== TCDM_09201 FHA domain-containing protein, Trypanosoma cruzi ==

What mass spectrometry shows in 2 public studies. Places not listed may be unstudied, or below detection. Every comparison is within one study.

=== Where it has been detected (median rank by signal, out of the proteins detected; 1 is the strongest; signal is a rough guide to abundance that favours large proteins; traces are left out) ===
- cultured cells: #650 of 3400 (2 studies, 380 to 930)
- cultured cells (Trypanosoma cruzi with Rattus norvegicus): #980 of 3100 (1 study)

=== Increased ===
- metacyclic trypomastigotes vs epimastigotes, in Trypanosoma cruzi Sylvio X10 metacyclic trypomastigotes purified from culture vs Trypanosoma cruzi Sylvio X10 epimastigotes from axenic culture: 1.4× (n=4)
- cell-derived trypomastigotes vs epimastigotes, in Trypanosoma cruzi Sylvio X10 cell culture-derived trypomastigotes from infected H9-C2 cardiomyocyte cultures vs Trypanosoma cruzi Sylvio X10 epimastigotes from axenic culture: 2× (n=4)